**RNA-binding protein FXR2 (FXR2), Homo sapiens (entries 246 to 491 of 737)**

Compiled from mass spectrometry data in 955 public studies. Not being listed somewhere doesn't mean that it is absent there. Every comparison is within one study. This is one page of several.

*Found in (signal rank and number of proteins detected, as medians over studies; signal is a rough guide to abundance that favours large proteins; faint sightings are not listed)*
- LX-2 cells: rank 2400 of 7300 (2 studies, 1100 to 3700)
- MCF-7 cells: rank 2200 of 5900 (21 studies, middle half 1800 to 2800)
- NCI-H1568 cells: rank 2400 of 7200 (1 study)
- MEG-01 cells: rank 2400 of 7300 (2 studies, 1300 to 3500)
- cholangiocytes: rank 2400 of 7500 (1 study)
- iPSC-derived astrocytes (Homo sapiens with JC polyomavirus): rank 2500 of 7600 (1 study)
- luminal progenitor cells: rank 2200 of 5800 (1 study)
- NT2-D1 cells: rank 2000 of 4800 (1 study)
- right atrium: rank 2100 of 5200 (2 studies, 1600 to 2500)
- cortical neurons: rank 1300 of 2200 (1 study)
- HPAF-II cells: rank 2000 of 4900 (1 study)
- A-498 cells: rank 2100 of 5300 (2 studies, 2000 to 2200)
- WM239A cells: rank 2400 of 7200 (1 study)
- pluripotent stem cell-derived neurons: rank 1800 of 4100 (1 study)
- LNCaP AI cells: rank 2300 of 6700 (1 study)
- U251 cells: rank 2100 of 5400 (3 studies, 1500 to 2300)
- glioblastoma cells: rank 2300 of 6400 (5 studies, 1900 to 3300)
- OV81.2 cells: rank 2400 of 7200 (1 study)
- metastatic tumor: rank 1300 of 2100 (1 study)
- NBL-S cells: rank 1800 of 3900 (1 study)
- breast cell lines: rank 1400 of 2300 (1 study)
- low-grade serous ovarian cancer cells: rank 1700 of 3400 (1 study)
- OECM-1 cells: rank 2400 of 6700 (1 study)
- RPTEC/TERT1 cells: rank 1700 of 3300 (2 studies, 1600 to 1800)
- induced hepatocytes: rank 2200 of 5900 (1 study)
- neuroepithelial stem cells: rank 1700 of 3200 (1 study)
- A1847 cells: rank 1900 of 4400 (1 study)
- stem cell-derived cardiomyocyte aggregates: rank 1800 of 4000 (1 study)
- NCI-H1650 cells: rank 1700 of 3300 (1 study)
- skeletal muscle fibers: rank 1400 of 2300 (2 studies, 1200 to 1600)
- mobilized peripheral blood CD34+ cells: rank 2700 of 8300 (1 study)
- CHLA-266 cells: rank 1500 of 2700 (1 study)
- H4 cells: rank 2100 of 5100 (1 study)
- astrocytes: rank 2000 of 4800 (2 studies, 1800 to 2300)
- trophectoderm stem cells: rank 1600 of 3000 (1 study)
- CD4+ T cells: rank 2600 of 7700 (2 studies, 2200 to 3100)
- lung tumor: rank 2200 of 5700 (4 studies, 2000 to 3400)
- sperm: rank 2500 of 6800 (2 studies, 2000 to 2900)
- LN-229 cells: rank 1600 of 2900 (1 study)
- SCC61 cells: rank 1700 of 3300 (1 study)
- iPSC-derived astrocytes: rank 2500 of 6800 (4 studies, 1300 to 3000)
- PSN1 cells: rank 2800 of 8900 (1 study)
- OCI-Ly1 cells: rank 2700 of 7900 (1 study)
- interventricular septum: rank 2200 of 5400 (1 study)
- leukemic stem/progenitor cells: rank 2700 of 7800 (1 study)
- HFF-1 cells (Homo sapiens with Monkeypox virus): rank 1700 of 3000 (1 study)
- HSC-6 cells: rank 1700 of 3200 (1 study)
- osteoblasts: rank 2500 of 7100 (1 study)
- UM-UC-3 cells: rank 1900 of 4100 (2 studies, 1900 to 2000)
- HUVEC-CS cells: rank 2300 of 5900 (1 study)
- gingival fibroblasts (Homo sapiens with Human alphaherpesvirus 1): rank 2200 of 5200 (1 study)
- KMS-34 cells: rank 2100 of 4700 (1 study)
- kidney cortex: rank 2400 of 6200 (1 study)
- UPMM2 cells: rank 1700 of 3000 (1 study)
- PC-3 cells: rank 2500 of 6600 (8 studies, middle half 2100 to 3000)
- podocytes: rank 1600 of 2900 (1 study)
- Ramos cells: rank 2300 of 5500 (4 studies, 1700 to 2500)
- K562 cells: rank 2400 of 6100 (21 studies, middle half 1700 to 3000)
- QBI-293 cells: rank 2600 of 7000 (1 study)
- myoblasts: rank 1800 of 3400 (1 study)
- embryonic stem cells: rank 2700 of 8000 (4 studies, 1800 to 3200)
- SNU-C5 cells (Homo sapiens with Escherichia coli): rank 2900 of 9100 (1 study)
- HEK293A cells: rank 2000 of 4400 (1 study)
- white matter: rank 2200 of 5200 (2 studies, 2000 to 2400)
- Merkel cell carcinoma xenograft tumor (Homo sapiens with Mus musculus): rank 3200 of 11000 (1 study)
- HK-2 cells: rank 2100 of 4600 (2 studies, 1400 to 2800)
- myoblasts (Homo sapiens with Zika virus): rank 1800 of 3300 (1 study)
- limbal epithelial stem cells: rank 2000 of 4100 (1 study)
- retinal pigment epithelium: rank 2600 of 7100 (1 study)
- brain microvascular endothelial cells: rank 2300 of 5300 (3 studies, 2200 to 3300)
- bronchial epithelial cells: rank 2300 of 5500 (1 study)
- SQ20B cells: rank 1800 of 3200 (1 study)
- alveolar type 2 epithelial cells: rank 1600 of 2600 (1 study)
- IMR-90 cells: rank 2700 of 7500 (1 study)
- HT-1080 cells: rank 2200 of 5000 (5 studies, 1500 to 2500)
- cultured breast cell line: rank 2600 of 6900 (1 study)
- CA1 region of hippocampus: rank 2300 of 5300 (1 study)
- bone marrow mesenchymal progenitor cells: rank 1900 of 3500 (1 study)
- lung: rank 2400 of 5800 (5 studies, 1800 to 3600)
- NCH82 cells: rank 1600 of 2600 (1 study)
- iPSC-derived myoblasts: rank 2400 of 5700 (1 study)
- MCF10A cells: rank 2600 of 6800 (6 studies, 1200 to 3600)
- trophoblast stem cells: rank 2300 of 5200 (2 studies, 1800 to 2800)
- JSQ-3 cells: rank 1800 of 3300 (1 study)
- RCC4 cells: rank 2600 of 6300 (1 study)
- macrophages: rank 1900 of 3600 (2 studies, 1300 to 2600)
- HepG2 cells: rank 2800 of 7400 (14 studies, middle half 1900 to 4000)
- T cells: rank 2200 of 4400 (5 studies, 1100 to 3400)
- DLD-1 cells: rank 2000 of 3800 (9 studies, middle half 1700 to 2500)
- dermal microvascular endothelial cells: rank 2700 of 6700 (2 studies, 1600 to 3700)
- SNU-C5 cells: rank 2900 of 8000 (1 study)
- QH cells: rank 1900 of 3500 (1 study)
- telencephalic organoids: rank 2500 of 5900 (1 study)
- HFFF2 cells: rank 2700 of 6700 (1 study)
- EBC-1 cells: rank 2800 of 7100 (1 study)
- craniopharyngioma: rank 2000 of 3600 (1 study)
- OV231 cells: rank 2800 of 7200 (1 study)
- hippocampal graft (Homo sapiens with Mus musculus): rank 2900 of 7600 (1 study)
- liver sinusoidal endothelial cells: rank 2700 of 6800 (1 study)
- A549-ACE2 cells (Homo sapiens with Severe acute respiratory syndrome-related coronavirus): rank 2500 of 5700 (1 study)
- cardiac endothelial cells: rank 3100 of 8400 (1 study)
- lung endothelial cells: rank 3100 of 8500 (1 study)
- cancer-associated fibroblasts: rank 2700 of 6700 (2 studies, 2400 to 3100)
- SU-DIPGXIII cells: rank 1700 of 2600 (1 study)
- Ewing sarcoma cells: rank 2900 of 7300 (1 study)
- ECRF24 cells: rank 1900 of 3300 (1 study)
- MCF7-TR cells: rank 1900 of 3100 (1 study)
- NCI-H292 cells: rank 2600 of 6000 (1 study)
- glioblastoma stem cells: rank 2000 of 3400 (1 study)
- aortic endothelial cells: rank 2600 of 6100 (2 studies, 2200 to 3100)
- myotubes: rank 2000 of 3700 (2 studies, 1700 to 2400)
- ovarian clear cell carcinoma cells: rank 2600 of 6100 (1 study)
- HBEC3-KT cells: rank 2300 of 4600 (1 study)
- skeletal muscle myotubes: rank 1900 of 3300 (1 study)
- prostate tumor orthograft (Homo sapiens with Mus musculus): rank 1800 of 2700 (1 study)
- LS174T cells: rank 2300 of 4700 (2 studies, 2100 to 2600)
- liver endothelial cells: rank 3100 of 8400 (1 study)
- DAOY cells: rank 2600 of 5900 (2 studies, 1500 to 3700)
- Caco-2 cells: rank 2800 of 6800 (3 studies, 2000 to 3700)
- KARPAS-45 cells: rank 2000 of 3400 (1 study)
- bone marrow stromal stem cells: rank 2100 of 3700 (1 study)
- pancreatic stellate cells: rank 2200 of 4200 (1 study)
- GSC456 glioblastoma stem cells: rank 2900 of 7000 (1 study)
- blood outgrowth endothelial cells: rank 3100 of 8300 (1 study)
- cerebral organoids: rank 2600 of 5700 (8 studies, middle half 1900 to 2700)
- SW1990 cells: rank 2900 of 7000 (1 study)
- induced pluripotent stem cells: rank 3000 of 7800 (12 studies, middle half 2500 to 3600)
- RERF-LC-KJ cells: rank 2000 of 3300 (1 study)
- MM.1S cells: rank 2500 of 5400 (7 studies, 2000 to 2900)
- iPSC-derived cardiac cells: rank 2800 of 6800 (1 study)
- Panc 10.05 cells: rank 2500 of 5500 (1 study)
- low-grade serous ovarian carcinoma cell lines: rank 2500 of 5500 (1 study)
- kidney endothelial cells: rank 3200 of 8500 (1 study)
- cervical squamous cell carcinoma cells: rank 2800 of 6300 (1 study)
- Huh7 cells (Homo sapiens with MERS coronavirus): rank 2900 of 6900 (1 study)
- ACHN cells: rank 2000 of 3400 (1 study)
- bladder cancer cell lines: rank 2400 of 4900 (1 study)
- urothelial tumor cells: rank 2100 of 3700 (1 study)
- SeAx cells: rank 2100 of 3500 (1 study)
- breast: rank 2700 of 5900 (1 study)
- choroid plexus organoids: rank 2800 of 6300 (1 study)
- N/TERT keratinocytes: rank 2400 of 4700 (1 study)
- UPMD2 cells: rank 2000 of 3200 (1 study)
- organotypic epidermis: rank 2900 of 6700 (1 study)
- SCC-25 cells: rank 2000 of 3300 (1 study)
- OMM2.5 cells: rank 2100 of 3400 (1 study)
- 2-cell embryo: rank 2800 of 6100 (1 study)
- kidney organoids: rank 2200 of 3800 (2 studies, 2000 to 2400)
- granulosa cells: rank 2600 of 5200 (2 studies, 2400 to 2700)
- THP-1 cells (Homo sapiens with Semliki Forest virus): rank 2500 of 4900 (1 study)
- HUVEC: rank 2900 of 6500 (5 studies, 1000 to 3200)
- left ventricle: rank 2500 of 5000 (5 studies, 1400 to 3300)
- JJN-3 cells: rank 3300 of 8400 (1 study)
- brain endothelial cells: rank 3300 of 8500 (1 study)
- paraganglioma: rank 2100 of 3500 (1 study)
- SK-MEL-239 cells: rank 2500 of 4700 (1 study)
- LGG275 astrocytoma cells: rank 2600 of 5300 (1 study)
- substantia nigra: rank 2600 of 5000 (2 studies, 1800 to 3300)
- KM12L4a cells: rank 2700 of 5600 (1 study)
- cerebellum: rank 2200 of 3700 (3 studies, 1700 to 2400)
- H1792 cells: rank 2000 of 2900 (1 study)
- Huh7 xenograft tumor (Homo sapiens with Mus musculus): rank 2400 of 4400 (1 study)
- IMR-32 cells: rank 2100 of 3200 (1 study)
- HGEK-16 gingival keratinocytes (Homo sapiens with Aggregatibacter actinomycetemcomitans): rank 2100 of 3300 (1 study)
- RPE1 cells: rank 2500 of 4600 (3 studies, 1800 to 2600)
- colorectal tumor: rank 3300 of 8000 (2 studies, 3200 to 3300)
- NLF cells: rank 2200 of 3600 (1 study)
- SK-N-BE(2) cells: rank 3000 of 6600 (2 studies, 1600 to 4400)
- left atrium: rank 2700 of 5300 (1 study)
- skin tumor: rank 3000 of 6500 (1 study)
- Ishikawa cells: rank 3100 of 6800 (1 study)
- cardiac microtissue: rank 2100 of 3300 (1 study)
- THP-1 cells: rank 2700 of 5100 (9 studies, middle half 2300 to 3200)
- Caki-2 cells: rank 2100 of 3300 (1 study)
- placental villi (Homo sapiens with Zika virus): rank 2100 of 3200 (1 study)
- U2OS cells: rank 3100 of 6700 (11 studies, middle half 2700 to 3200)
- brain organoids (Homo sapiens with Oropouche virus): rank 2700 of 5200 (1 study)
- mature monocyte-derived dendritic cells (Homo sapiens with human herpesvirus 1): rank 2300 of 3800 (1 study)
- jejunal mucosa: rank 3000 of 6400 (1 study)
- imBMEP-A cells: rank 2200 of 3500 (1 study)
- HEK293T cells (Homo sapiens with Severe acute respiratory syndrome coronavirus 2): rank 2700 of 5200 (1 study)
- pancreas: rank 2800 of 5500 (2 studies, 1500 to 4100)
- H9 embryonic stem cells: rank 2600 of 4600 (1 study)
- Jurkat cells: rank 3100 of 6500 (13 studies, middle half 2300 to 3400)
- HGEK-16 gingival keratinocytes: rank 2100 of 3100 (1 study)
- prostate cancer cells: rank 3500 of 8400 (2 studies, 2300 to 4600)
- low-density neutrophils: rank 2200 of 3200 (1 study)
- placental villi: rank 2200 of 3200 (1 study)
- liver: rank 2800 of 5300 (7 studies, 1500 to 4200)
- HEL cells: rank 2800 of 5500 (1 study)
- keratinocytes: rank 2500 of 4300 (3 studies, 1700 to 3300)
- urothelial cells: rank 3300 of 7500 (1 study)
- hepatocyte spheroids: rank 2200 of 3200 (1 study)
- differentiated neurons: rank 2200 of 3200 (1 study)
- urothelial cells (Homo sapiens with BK polyomavirus): rank 3300 of 7500 (1 study)
- THP-1 macrophages: rank 3000 of 5900 (2 studies, 2700 to 3200)
- HSMM-C3 cells: rank 2500 of 4100 (1 study)
- jejunal enterocytes: rank 3000 of 6200 (1 study)
- SK-HEP-1 cells: rank 2300 of 3600 (1 study)
- neuroblastoma cells: rank 2400 of 3800 (1 study)
- breast tumor: rank 2700 of 4900 (3 studies, 2700 to 2800)
- MV4-11 cells: rank 3200 of 6700 (5 studies, 1500 to 3800)
- HGEK-16 gingival keratinocytes (Homo sapiens with Aggregatibacter aphrophilus): rank 2200 of 3300 (1 study)
- iPSC-derived midbrain dopaminergic neurons: rank 3200 of 6800 (2 studies, 2700 to 3700)
- 143B cells: rank 2600 of 4500 (1 study)
- SET-2 cells: rank 3000 of 5900 (1 study)
- JeKo-1 cells: rank 2900 of 5500 (1 study)
- bone marrow mesenchymal stromal cells: rank 3000 of 5800 (1 study)
- renal proximal tubular epithelial cells: rank 3400 of 7500 (1 study)
- cardiac fibroblasts: rank 2500 of 3900 (1 study)
- pancreatic islets: rank 3300 of 6900 (1 study)
- CuFi-5 cells: rank 2400 of 3700 (1 study)
- endothelial colony forming cells: rank 3600 of 8300 (1 study)
- kidney tubules: rank 2800 of 5000 (1 study)
- Expi293F cells: rank 2300 of 3400 (1 study)
- hippocampus: rank 2600 of 4200 (3 studies, 1900 to 2700)
- KURAMOCHI cells: rank 2800 of 5100 (1 study)
- MOLT-16 cells: rank 2300 of 3400 (1 study)
- KGN cells: rank 2400 of 3800 (2 studies, 2300 to 2600)
- cerebral cortex: rank 3000 of 5600 (3 studies, 2500 to 4700)
- SiHa cells (Homo sapiens with Human papillomavirus type 16): rank 2500 of 3900 (1 study)
- prostate cancer organoids: rank 3400 of 7100 (1 study)
- THP-1 macrophages (Homo sapiens with Vaccinia virus): rank 3400 of 7200 (1 study)
- OCI-AML2 cells: rank 2900 of 5200 (2 studies, 2400 to 3400)
- CD8+ CAR-T cells: rank 3200 of 6400 (1 study)
- kidney tubulointerstitium: rank 3300 of 6800 (1 study)
- endothelial cells: rank 2600 of 4300 (1 study)
- perirhinal cortex: rank 2800 of 4900 (1 study)
- blood neutrophils: rank 2600 of 4100 (3 studies, 2400 to 2800)
- OE33 cells: rank 2700 of 4600 (2 studies, 2400 to 3100)
- renal proximal tubular epithelial cells (Homo sapiens with BK polyomavirus): rank 3500 of 7500 (1 study)
- Caco-2 cells (Homo sapiens with Severe acute respiratory syndrome coronavirus 2): rank 3200 of 6300 (2 studies, 2800 to 3600)
- H4 neuroglioma cells: rank 2400 of 3500 (1 study)
- bone marrow plasma cells: rank 2800 of 4900 (2 studies, 2600 to 3100)
- proximal tubular epithelial cells: rank 3200 of 6400 (1 study)
- liver metastasis: rank 3400 of 7000 (1 study)
- Capan-2 cells: rank 2900 of 4900 (1 study)
- SUM159PT cells: rank 3000 of 5500 (3 studies, 1800 to 3400)
- monocyte-derived mature dendritic cells (Homo sapiens with Human alphaherpesvirus 1): rank 2500 of 3900 (1 study)
- OCI-AML3 cells: rank 2700 of 4300 (3 studies, 1800 to 3700)
- entorhinal cortex: rank 2800 of 4800 (1 study)
- RS4;11 cells: rank 3100 of 5800 (1 study)
- colon organoids: rank 3500 of 7500 (1 study)
- AsPC-1 cells: rank 3000 of 5300 (2 studies, 2600 to 3400)
- monocyte-derived mature dendritic cells: rank 2600 of 3900 (1 study)
- SK-N-BE(2)-C cells: rank 2800 of 4700 (1 study)